**Oryctolagus cuniculus Cullin-5 (CUL5) [Q29425]**

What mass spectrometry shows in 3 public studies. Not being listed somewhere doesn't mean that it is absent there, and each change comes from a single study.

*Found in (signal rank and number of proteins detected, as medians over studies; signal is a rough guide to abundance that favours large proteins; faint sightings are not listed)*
- heart left ventricle — #1000 of 4300 (1 study)

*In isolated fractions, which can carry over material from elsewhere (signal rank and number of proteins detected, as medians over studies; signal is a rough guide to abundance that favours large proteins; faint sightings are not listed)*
- brain, extracellular vesicles — #320 of 1600 (1 study)

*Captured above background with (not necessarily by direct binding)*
- anti-DHFR immunoprecipitates from rabbit reticulocyte lysate containing in vitro synthesized DHFR | Oxa1 presequence-DHFR pull-down vs DHFR alone | quantified only in Oxa1-DHFR (n=3)
- anti-DHFR immunoprecipitates from rabbit reticulocyte lysate containing in vitro synthesized DHFR | Su9 presequence-DHFR pull-down vs DHFR alone | quantified only in Su9-DHFR (n=3)